Title: Targeted tryptophan metabolites in portal vein serum of chow-fed conventional C57BL/6J mice

Portal vein blood was taken from conventionally raised C57BL/6J mice on standard laboratory chow. Nine tryptophan metabolites were quantified in the serum. They come from host kynurenine metabolism, serotonin breakdown and bacterial indole production in the gut. Portal blood drains the intestine, so it carries gut-derived metabolites before they reach the liver.

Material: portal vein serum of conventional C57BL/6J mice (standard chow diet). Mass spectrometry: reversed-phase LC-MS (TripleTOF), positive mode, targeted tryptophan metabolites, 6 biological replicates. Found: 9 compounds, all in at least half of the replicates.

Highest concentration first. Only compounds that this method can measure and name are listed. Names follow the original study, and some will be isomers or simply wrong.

- Indole-3-propionic acid
- Indole-3-lactic acid
- Kynurenine
- Indole-3-acetic acid
- 5-Hydroxyindoleacetic acid
- 3-Indoleacrylic acid
- Kynurenic acid
- Indole-3-carboxaldehyde
- 2-Oxindole